# ubiH UbiH protein, Pseudomonas aeruginosa [Q9HTW7]

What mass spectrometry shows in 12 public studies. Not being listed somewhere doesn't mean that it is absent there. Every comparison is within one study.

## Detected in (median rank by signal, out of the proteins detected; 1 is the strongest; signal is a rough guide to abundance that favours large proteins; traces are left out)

• cultured cells (Pseudomonas aeruginosa with Pseudomonas phage WCHPA-P1) [no. 1000 of 3400 (1 study)]
• cultured cells [no. 1200 of 3000 (11 studies, middle half 1100 to 1500)]
• cultured cells (Pseudomonas aeruginosa with Pseudomonas phage phiKZ) [no. 1400 of 3300 (1 study)]

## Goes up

• carbenicillin (4 h) vs untreated 4 h control, in Pseudomonas aeruginosa clinical isolate LESB58 grown in cation-adjusted Mueller-Hinton broth: 1.7-fold (n=4)

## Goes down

• nutrient-replete growth vs 48 h nitrogen starvation, in Pseudomonas aeruginosa UCBPP-PA14 cells in MOPS minimal medium: 1.6-fold (n=4)